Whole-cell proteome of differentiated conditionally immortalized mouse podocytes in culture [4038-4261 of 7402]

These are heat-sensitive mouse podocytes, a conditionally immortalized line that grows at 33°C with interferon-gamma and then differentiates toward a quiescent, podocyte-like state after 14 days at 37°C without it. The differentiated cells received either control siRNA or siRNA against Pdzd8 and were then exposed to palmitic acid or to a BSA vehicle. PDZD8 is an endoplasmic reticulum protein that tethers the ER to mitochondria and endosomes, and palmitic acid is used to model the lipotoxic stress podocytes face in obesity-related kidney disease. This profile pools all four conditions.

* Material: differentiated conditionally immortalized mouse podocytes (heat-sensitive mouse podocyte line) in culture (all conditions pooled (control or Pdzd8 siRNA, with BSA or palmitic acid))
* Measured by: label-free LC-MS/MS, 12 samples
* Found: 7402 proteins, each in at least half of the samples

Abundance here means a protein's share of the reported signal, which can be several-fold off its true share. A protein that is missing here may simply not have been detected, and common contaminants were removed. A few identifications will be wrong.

4038. Rdh14 — 12 ppm
4039. Trmt10a — 12 ppm
4040. Gramd2b — 12 ppm
4041. Chmp7 — 12 ppm
4042. Zc3h7a — 12 ppm
4043. Rab31 — 12 ppm
4044. Ube2q1 — 12 ppm
4045. Dnmt1 — 12 ppm
4046. Pum3 — 12 ppm
4047. Uck2 — 12 ppm
4048. Wbp4 — 12 ppm
4049. Alg1 — 12 ppm
4050. Mrpl37 — 12 ppm
4051. Dmap1 — 12 ppm
4052. Eps8 — 12 ppm
4053. Slc16a1 — 12 ppm
4054. Rcor1 — 12 ppm
4055. Rcbtb2 — 12 ppm
4056. Rfc4 — 12 ppm
4057. Casc3 — 12 ppm
4058. Lyplal1 — 12 ppm
4059. Habp4 — 12 ppm
4060. Mrtfa — 12 ppm
4061. Bloc1s5 — 12 ppm
4062. Spry1 — 12 ppm
4063. Taco1 — 12 ppm
4064. Plaur — 12 ppm
4065. Chchd6 — 12 ppm
4066. Ercc4 — 12 ppm
4067. Aars2 — 12 ppm
4068. Tbrg4 — 12 ppm
4069. Gigyf1 — 12 ppm
4070. Ghitm — 12 ppm
4071. Sh3pxd2a — 12 ppm
4072. Ttc3 — 12 ppm
4073. Braf — 12 ppm
4074. Commd4 — 12 ppm
4075. Utp14a — 12 ppm
4076. Stk11ip — 12 ppm
4077. Nudt18 — 12 ppm
4078. Miga2 — 12 ppm
4079. Eml1 — 12 ppm
4080. Bcat1 — 12 ppm
4081. Cars2 — 12 ppm
4082. Wdr24 — 12 ppm
4083. Hltf — 12 ppm
4084. Mier1 — 12 ppm
4085. Lztr1 — 12 ppm
4086. Ehbp1l1 — 12 ppm
4087. Cibar1 — 12 ppm
4088. Trip4 — 12 ppm
4089. Pithd1 — 12 ppm
4090. Fez2 — 12 ppm
4091. Tapbpl — 12 ppm
4092. Appl2 — 12 ppm
4093. Nup42 — 12 ppm
4094. Senp7 — 12 ppm
4095. Rpap1 — 12 ppm
4096. Vps37a — 12 ppm
4097. Trappc2l — 12 ppm
4098. Ccnh — 12 ppm
4099. Elapor2 — 12 ppm
4100. Kcmf1 — 12 ppm
4101. Pitpnm3 — 12 ppm
4102. Tctn1 — 12 ppm
4103. Mre11 — 12 ppm
4104. Wdr19 — 12 ppm
4105. Qrsl1 — 12 ppm
4106. Telo2 — 12 ppm
4107. Ep400 — 12 ppm
4108. Map9 — 12 ppm
4109. Gask1b — 12 ppm
4110. Man2a2 — 12 ppm
4111. Timp2 — 12 ppm
4112. Naa50 — 12 ppm
4113. Tpmt — 12 ppm
4114. Gorasp2 — 12 ppm
4115. Fbxo21 — 12 ppm
4116. Ap1s1 — 12 ppm
4117. Nle1 — 12 ppm
4118. Mgat4b — 12 ppm
4119. Dnaaf10 — 12 ppm
4120. Q3UE31, Uncharacterized protein KIAA0930 homolog — 12 ppm
4121. Dpp9 — 12 ppm
4122. Dars2 — 12 ppm
4123. Bri3bp — 12 ppm
4124. Mfsd6 — 12 ppm
4125. Acot13 — 12 ppm
4126. Fbxw17 — 12 ppm
4127. Wdr45 — 12 ppm
4128. Dcun1d1 — 12 ppm, detected in 11 of 12
4129. Ddx50 — 12 ppm
4130. Ada — 12 ppm
4131. Bud13 — 12 ppm
4132. Leo1 — 12 ppm
4133. Polr1a — 12 ppm
4134. Gpcpd1 — 11 ppm
4135. Evc — 11 ppm
4136. Kdelr2 — 11 ppm
4137. Pard6g — 11 ppm
4138. Wapl — 11 ppm
4139. Ifih1 — 11 ppm
4140. Atp5pf — 11 ppm
4141. Nfat5 — 11 ppm
4142. Cyc1 — 11 ppm
4143. Elp2 — 11 ppm
4144. Arl8a — 11 ppm
4145. Ttc21b — 11 ppm
4146. Ctdp1 — 11 ppm
4147. Tmem165 — 11 ppm
4148. Max — 11 ppm
4149. Sptlc1 — 11 ppm
4150. Smndc1 — 11 ppm
4151. Pid1 — 11 ppm
4152. Gorasp1 — 11 ppm
4153. Ythdf2 — 11 ppm
4154. Mrps35 — 11 ppm
4155. Rtn1 — 11 ppm
4156. Hmbs — 11 ppm
4157. Agpat1 — 11 ppm
4158. Sike1 — 11 ppm
4159. Nop16 — 11 ppm
4160. Dtx3l — 11 ppm
4161. Cpne8 — 11 ppm
4162. Gatm — 11 ppm
4163. Ints8 — 11 ppm
4164. Tbc1d2 — 11 ppm
4165. Hdhd3 — 11 ppm
4166. Naxe — 11 ppm
4167. Ubn1 — 11 ppm
4168. Lacc1 — 11 ppm
4169. Cilp — 11 ppm
4170. Nckipsd — 11 ppm
4171. Dhps — 11 ppm
4172. Gyg1 — 11 ppm
4173. Tdrd7 — 11 ppm
4174. Rab2b — 11 ppm
4175. Hacl1 — 11 ppm
4176. Nubp2 — 11 ppm
4177. Gca — 11 ppm
4178. Dut — 11 ppm
4179. Mphosph10 — 11 ppm
4180. Mrpl4 — 11 ppm
4181. Irak1 — 11 ppm
4182. Nab2 — 11 ppm
4183. Tp53bp2 — 11 ppm
4184. Tfe3 — 11 ppm
4185. Smcr8 — 11 ppm
4186. Tcaf2 — 11 ppm
4187. Ajuba — 11 ppm
4188. Klhl9 — 11 ppm
4189. Ccn4 — 11 ppm
4190. Dcp1a — 11 ppm
4191. Ttc39b — 11 ppm
4192. Rpp40 — 11 ppm
4193. Chm — 11 ppm
4194. Pdcd11 — 11 ppm
4195. Gabarapl1 — 11 ppm
4196. Osmr — 11 ppm
4197. Adissp — 11 ppm
4198. Ccnt1 — 11 ppm
4199. Pan2 — 11 ppm
4200. Arglu1 — 11 ppm
4201. Tfcp2 — 11 ppm
4202. Sema5a — 11 ppm
4203. Itprip — 11 ppm
4204. Fundc2 — 11 ppm
4205. Tsen34 — 11 ppm
4206. Rnf114 — 11 ppm
4207. Plpp2 — 11 ppm
4208. Kras — 11 ppm
4209. Prmt6 — 11 ppm
4210. Impa2 — 11 ppm
4211. Znf330 — 11 ppm
4212. Tra2b — 11 ppm
4213. Celf1 — 11 ppm
4214. Hemk2 — 11 ppm
4215. Slc4a1ap — 11 ppm
4216. Morc2a — 11 ppm
4217. Gstm2 — 11 ppm
4218. Sccpdh — 11 ppm
4219. Tarbp2 — 11 ppm
4220. Gli3 — 11 ppm
4221. Ndufa11 — 11 ppm
4222. Xpo6 — 11 ppm
4223. Mob2 — 11 ppm
4224. Kin — 11 ppm
4225. Dennd5a — 11 ppm
4226. Tpd52 — 11 ppm
4227. Snx29 — 11 ppm
4228. Hddc2 — 11 ppm
4229. Ppcs — 11 ppm
4230. Tmem231 — 11 ppm
4231. Rtf2 — 11 ppm
4232. Tlr2 — 11 ppm
4233. Hmg20a — 11 ppm
4234. Isy1 — 11 ppm
4235. Psmb10 — 11 ppm
4236. Zgpat — 11 ppm
4237. Mideas — 11 ppm
4238. Fra10ac1 — 11 ppm
4239. Tpk1 — 11 ppm
4240. Rhod — 11 ppm
4241. Rapgef2 — 11 ppm
4242. Ttc17 — 11 ppm
4243. Amfr — 11 ppm
4244. Urb1 — 11 ppm
4245. Adcy6 — 11 ppm
4246. Gga2 — 11 ppm
4247. Sash1 — 11 ppm
4248. Bcl10 — 11 ppm
4249. Myl6b — 11 ppm
4250. Slc1a4 — 11 ppm
4251. Emc4 — 11 ppm
4252. Mboat7 — 11 ppm
4253. Ephb2 — 11 ppm
4254. Nosip — 11 ppm
4255. Ears2 — 11 ppm
4256. Yeats2 — 11 ppm
4257. Nde1 — 11 ppm
4258. Pwp2 — 11 ppm
4259. Borcs6 — 11 ppm
4260. Virma — 11 ppm
4261. Slc25a10 — 11 ppm